## Zscan21 (Zinc finger and SCAN domain-containing protein 21), Mus musculus

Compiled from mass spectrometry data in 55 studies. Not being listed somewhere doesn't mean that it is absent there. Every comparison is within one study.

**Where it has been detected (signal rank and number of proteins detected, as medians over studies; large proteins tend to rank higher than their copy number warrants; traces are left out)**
• gastruloids — no. 1100 of 5000 (1 study)
• head — no. 1900 of 5800 (1 study)
• hepatoma cells — no. 2600 of 8600 (1 study)
• embryo — no. 2200 of 5700 (1 study)
• cortical neurons — no. 2700 of 7000 (2 studies, 1900 to 3500)
• embryonic cerebral cortex — no. 2600 of 6200 (2 studies, 660 to 4500)
• inhibitory forebrain neurons — no. 2200 of 3800 (1 study)
• spermatogonia — no. 2900 of 5900 (2 studies, 2100 to 3700)
• podocytes — no. 3400 of 7400 (1 study)
• heart left ventricle — no. 2600 of 4200 (1 study)
• retinal progenitor cells — no. 2800 of 4700 (1 study)
• cytotoxic T cells — no. 3200 of 6000 (1 study)
• Neuro-2a cells — no. 3600 of 7200 (2 studies, 2500 to 4700)
• testis — no. 4000 of 8600 (3 studies, 2900 to 5800)
• round spermatids — no. 3400 of 6100 (2 studies, 3200 to 3500)
• spermatocytes — no. 3800 of 7000 (1 study)
• pluripotent stem cells — no. 3800 of 7000 (1 study)
• MIN6 cells — no. 4300 of 8300 (1 study)
• embryonic stem cells — no. 4000 of 7200 (5 studies, 2700 to 5300)
• NIH-3T3 cells — no. 3600 of 5700 (1 study)
• T cells — no. 3800 of 6100 (1 study)
• primary neurons — no. 4700 of 9200 (1 study)
• ovary — no. 4500 of 7900 (1 study)
• anterior presomitic mesoderm — no. 4400 of 7500 (1 study)
• bone marrow inflammatory monocytes — no. 4200 of 6700 (1 study)
• somites — no. 4400 of 7500 (1 study)
• primary myoblasts — no. 4000 of 6000 (1 study)
• posterior presomitic mesoderm — no. 4500 of 7400 (1 study)
• embryo head — no. 4600 of 7400 (1 study)
• muscle stem cells — no. 4500 of 6900 (1 study)
• blood progenitor cells — no. 4900 of 8300 (1 study)
• pancreatic cancer cells — no. 4700 of 7100 (1 study)
• B16-F10 cells — no. 4900 of 7400 (1 study)

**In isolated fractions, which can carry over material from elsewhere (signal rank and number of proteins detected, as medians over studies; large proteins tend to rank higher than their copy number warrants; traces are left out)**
• embryonic stem cells, nuclear extract — no. 540 of 3800 (1 study)

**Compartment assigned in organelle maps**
• nucleus, including nuclear pore complex — cortical neurons
• nuclear pore complex/nuclear — primary neurons
• nucleus — liver

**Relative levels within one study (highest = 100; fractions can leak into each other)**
• fractions of neural stem cells: nucleus 100, whole 50, cytosol 34

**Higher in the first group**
• intestinal epithelial cells isolated from the colon of mice | wild-type Citrobacter rodentium infection vs uninfected | 1.6-fold (n=2)

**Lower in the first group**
• sorted CD45-intermediate B220-intermediate IgM-negative pro- and pre-B cell precursors from bone marrow of mice | leukemia with heterozygous mutant IL7R vs control pro/pre-B cells | 1.6-fold (n=3)
• mouse embryonic stem cell-derived gastruloids | 72 h vs 0 h | 1.5-fold (n=3)
• mouse embryonic stem cell-derived gastruloids | 96 h vs 0 h | 2.2-fold (n=3)
• mouse embryonic stem cell-derived gastruloids | 120 h vs 0 h | 1.8-fold (n=3)
• cultured primary mouse mast cells | IgE, IL-4 and IL-33 vs untreated | 1.7-fold (n=4)
• mouse embryonic fibroblast (MEF) cells | osmotic stress (sucrose 450 mosm/L, 24 h) vs control medium, both mock transfected | 1.9-fold (n=5)

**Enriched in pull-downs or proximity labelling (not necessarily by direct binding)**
• anti-HA pull-downs from mouse B3 pre-B cells | HA-IKZF1 wild-type pull-down vs control cells pull-down | 16-fold (n=3)
• nuclear extracts of mouse embryonic stem cells incubated with beads | Klf2 pull-down vs control pull-down | 2.1-fold (n=2, technical repeats)
• streptavidin pull-downs of nuclear lysates from mouse embryonic stem cells expressing BASU-tagged constructs | TAF3 reader-BASU pull-down vs nuclear BASU alone | 4-fold (n=4)
• GFP-trap pull-downs from mouse embryonic stem cells carrying inducible TELS1-V5-GFP | TELS1-V5-GFP induced pull-down vs uninduced control pull-down | 260-fold (n=2)
• GST pull-downs from nuclear extracts of livers of adult male C57BL/6N mice | GST-Zfp697 pull-down vs GST alone | quantified only in GST-Zfp697 (n=3)
• nucleic acid affinity pull-downs from lysates of mouse RAW 264.7 macrophages | double-stranded ISD vs single-stranded ISD DNA | 7.3-fold (n=4)

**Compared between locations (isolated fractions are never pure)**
• FACS-sorted cells from mouse embryonic stem cell-derived gastruloids | BFP-positive vs reporter-negative cells | 4-fold higher (n=3)
• FACS-sorted cells from mouse embryonic stem cell-derived gastruloids | GFP-positive vs reporter-negative cells | 2.1-fold higher (n=3)
• FACS-sorted cells from mouse embryonic stem cell-derived gastruloids | RFP-positive vs reporter-negative cells | 1.6-fold higher (n=3)
• mouse neural stem cells | nucleus vs whole cell input | 2-fold higher (n=4)
• mouse neural stem cells | nucleus vs cytosol | 2.9-fold higher (n=4)

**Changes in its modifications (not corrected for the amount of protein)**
• S117 phosphorylation (Q07231): mouse Ba/F3 pro-B cells expressing JAK2 V617F | Ybx1 shRNA knockdown vs non-targeting shRNA | 2.7-fold lower (n=4)
• S285 phosphorylation (Q07231): quiescent primary lung fibroblasts from mice, grown to confluence in culture | 32 °C vs 37 °C, both in 350 mOsm/l medium | 1.3-fold higher (n=2)
• S291 and/or S292 phosphorylation (Q07231): quiescent primary lung fibroblasts from mice, grown to confluence in culture | 32 °C vs 37 °C, both in 350 mOsm/l medium | 1.4-fold higher (n=2)
• S296 phosphorylation (Q07231): mouse 3T3-L1 adipocytes differentiated in culture | insulin (100 nM, 10 min) vs no insulin, in dexamethasone-treated cells | 5.4-fold lower (n=4)
• S296 phosphorylation (Q07231): mouse 3T3-L1 adipocytes differentiated in culture | dexamethasone vs untreated, both insulin-stimulated | 4.6-fold lower (n=4)
• S296 phosphorylation (Q07231): quiescent primary lung fibroblasts from mice, grown to confluence in culture | 32 °C vs 37 °C, both in 350 mOsm/l medium | 1.8-fold higher (n=2)